## BT_4101 – Alanine racemase in Bacteroides thetaiotaomicron

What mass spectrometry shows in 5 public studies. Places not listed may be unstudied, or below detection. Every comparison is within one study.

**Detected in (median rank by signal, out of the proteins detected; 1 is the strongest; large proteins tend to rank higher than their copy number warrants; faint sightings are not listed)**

* cultured cells (Bacteroides thetaiotaomicron with Agathobacter rectalis) [no. 240 of 2000 (1 study)]
* cultured cells [no. 330 of 1900 (4 studies, 180 to 670)]

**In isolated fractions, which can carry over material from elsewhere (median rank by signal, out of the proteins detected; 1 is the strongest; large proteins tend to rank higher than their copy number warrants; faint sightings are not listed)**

* cultured cells, membranes [no. 880 of 3200 (1 study)]